RUNDC3A (RUN domain-containing protein 3A) in Homo sapiens

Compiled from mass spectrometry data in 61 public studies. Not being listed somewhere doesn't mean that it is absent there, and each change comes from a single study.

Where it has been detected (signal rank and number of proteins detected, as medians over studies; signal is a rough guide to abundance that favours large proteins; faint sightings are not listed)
dentate gyrus  rank 1300 of 4900 (1 study)
iPSC-derived cortical neurons  rank 1400 of 4600 (1 study)
temporal cortex  rank 1500 of 4800 (2 studies, 1200 to 1800)
pancreatic islets  rank 1900 of 6900 (1 study)
medulloblastoma tumor  rank 2400 of 8300 (1 study)
iPSC-derived neurons  rank 2200 of 6800 (4 studies, 1800 to 2700)
frontal cortex  rank 2000 of 5500 (2 studies, 870 to 3000)
hippocampus  rank 1900 of 5300 (1 study)
CA1 region of hippocampus  rank 1900 of 5300 (1 study)
perirhinal cortex  rank 1900 of 4900 (1 study)
entorhinal cortex  rank 1900 of 4800 (1 study)
iPSC-derived midbrain dopaminergic neurons  rank 2300 of 6800 (2 studies, 2300 to 2400)
iPSC-derived neural cells  rank 2600 of 8300 (1 study)
Purkinje cells  rank 1800 of 3400 (1 study)
prefrontal cortex  rank 3000 of 8500 (1 study)
brain  rank 2300 of 4700 (3 studies, 1300 to 3800)
middle temporal gyrus  rank 2000 of 3200 (1 study)
induced neurons  rank 2900 of 6700 (4 studies, 1500 to 3400)
sensorimotor cortex  rank 2100 of 3200 (1 study)
white matter  rank 3100 of 6900 (1 study)
iPSC-derived dopaminergic neurons  rank 3600 of 8800 (1 study)
parietal cortex  rank 2400 of 3700 (1 study)
medulloblastoma  rank 3400 of 7700 (2 studies, 2300 to 4500)
cortical organoids  rank 3100 of 6100 (1 study)
pheochromocytoma cells  rank 2400 of 3600 (1 study)
SH-SY5Y cells  rank 3500 of 7500 (5 studies, 3000 to 5200)
NB1 cells  rank 3700 of 8300 (2 studies, 3000 to 4300)
cerebral cortex  rank 3100 of 5600 (3 studies, 2400 to 3600)
substantia nigra  rank 3000 of 5000 (2 studies, 2700 to 3300)
occipital cortex  rank 2600 of 3800 (1 study)
NCI-H660 cells  rank 4400 of 9500 (1 study)
pancreatic neuroendocrine neoplasm  rank 4100 of 7000 (1 study)
MAST109 cells  rank 4800 of 8700 (1 study)
TT cells  rank 4600 of 8100 (1 study)
Merkel cell carcinoma xenograft tumor (Homo sapiens with Mus musculus)  rank 5500 of 11000 (1 study)
cerebral organoids  rank 4900 of 7500 (3 studies, 4200 to 5400)
KCNR cells  rank 5400 of 8700 (1 study)
BE(2)-C cells  rank 5000 of 7400 (1 study)
iPSC-derived neuronal cells  rank 5200 of 7600 (1 study)
D283 Med cells  rank 5800 of 9600 (1 study)

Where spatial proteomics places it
cytosol  U2OS cells
plasma membrane  iNeurons

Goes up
day 43 vs day 0 of differentiation, in human cerebral organoids derived from stem cells: 1.8× (n=4)
day 70 vs day 0 of differentiation, in human cerebral organoids derived from stem cells: 3× (n=4)
day 120 vs day 0 of differentiation, in human cerebral organoids derived from stem cells: 3.2× (n=4)
cortical organoids (IDMA medium) vs undifferentiated iPSCs, in 10-week cortical organoids differentiated from human induced pluripotent stem cells vs human induced pluripotent stem cells (UCLiOO017-A-1 line): quantified only in IDMA organoid (n=3)
cortical organoids (BrainPhys medium) vs undifferentiated iPSCs, in 10-week cortical organoids differentiated from human induced pluripotent stem cells vs human induced pluripotent stem cells (UCLiOO017-A-1 line): quantified only in BrainPhys organoid (n=3)
day 2 vs day 0 of neuronal differentiation, in H9 human embryonic stem cells differentiating into induced neurons by NGN2 induction: 1.4× (n=2)
day 4 vs day 0 of neuronal differentiation, in H9 human embryonic stem cells differentiating into induced neurons by NGN2 induction: 2.1× (n=2)
day 6 vs day 0 of neuronal differentiation, in H9 human embryonic stem cells differentiating into induced neurons by NGN2 induction: 3.8× (n=2)
day 8 vs day 0 of neuronal differentiation, in H9 human embryonic stem cells differentiating into induced neurons by NGN2 induction: 7.4× (n=2); this study has 2 more such comparisons
day 7 of neuronal induction vs undifferentiated iPSCs, in human iPSC-derived cells carrying doxycycline-inducible NGN2, cultured feeder-free: quantified only in Day 7 neurons (n=3)
day 14 of neuronal induction vs undifferentiated iPSCs, in human iPSC-derived cells carrying doxycycline-inducible NGN2, cultured feeder-free: quantified only in Day 14 neurons (n=3)
day 5 vs day 0 of doxycycline-induced NGN3 differentiation, in human NGN3-inducible iPSC-derived neurons (NGN3m line) differentiated in culture: quantified only in Day 5 (n=3)
day 15 of differentiation vs day 0, wild type, in human LUHMES cells differentiated towards neurons in culture: quantified only in WT day 15 (n=3)
ONECUT2 induction with doxycycline vs uninduced, in human NCI-H510 small cell lung cancer cells with doxycycline-inducible ONECUT2: 1.8× (n=4)
differentiated vs undifferentiated, wild type, in human SH-SY5Y neuroblastoma cells: 4.5× (n=3)
retinoic acid in 10% FBS for 6 days vs undifferentiated, in human SH-SY5Y neuroblastoma cells: 1.6× (n=3)
retinoic acid then retinoic acid plus TPA in 10% FBS for 6 days vs undifferentiated, in human SH-SY5Y neuroblastoma cells: 1.6× (n=3)
retinoic acid then retinoic acid plus TPA in 3% FBS for 6 days vs undifferentiated, in human SH-SY5Y neuroblastoma cells: 1.7× (n=3)
day 90 vs day 60, in intact dorsal forebrain-enriched telencephalic organoids grown from human H9 embryonic stem cells: 1.4× (n=3)
TA shRNA knockdown vs no knockdown, both with doxycycline for 9 days, in human WaGa Merkel cell carcinoma cells: 1.6× (n=3)
TA shRNA knockdown vs wild type (10 days), in human WaGa Merkel cell carcinoma cells: 3.5× (n=3)

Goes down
triple-negative breast tumor vs matched adjacent non-tumor tissue, in surgically resected breast tissue from patients with triple-negative breast cancer: 2.7× (n=9)

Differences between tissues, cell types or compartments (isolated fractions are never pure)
isolated cerebral vessels vs bulk cortical tissue, in cortical brain tissue of healthy adult humans: 3.4× lower (n=4)
islets vs exocrine tissue, non-pregnant, in Homo sapiens: 4.4× higher (n=6)